## Polar metabolites in the mouse cerebral cortex at 59 versus 16 weeks of age

Cerebral cortex from PBS-perfused male and female C57BL/6NCrl mice was compared between young adults (16 weeks) and late adults (59 weeks). Polar metabolites were profiled by hydrophilic-interaction liquid chromatography with negative-mode mass spectrometry.

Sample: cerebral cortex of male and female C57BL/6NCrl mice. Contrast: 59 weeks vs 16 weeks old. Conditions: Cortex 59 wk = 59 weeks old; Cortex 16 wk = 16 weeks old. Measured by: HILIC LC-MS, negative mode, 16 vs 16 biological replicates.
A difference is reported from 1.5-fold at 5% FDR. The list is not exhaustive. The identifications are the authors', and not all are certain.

Of 186 compounds tested, 1 was higher and 1 lower in “Cortex 59 wk” than in “Cortex 16 wk”.

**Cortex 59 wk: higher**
N-Acetylcarnosine: 1.8-fold, 15/16 agree.

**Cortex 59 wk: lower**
Hypotaurine: 1.7-fold, 14/16 agree.

N-acetylcarnosine, an acetylated histidine dipeptide, was higher in the older cortex, and hypotaurine, a precursor of taurine, was lower.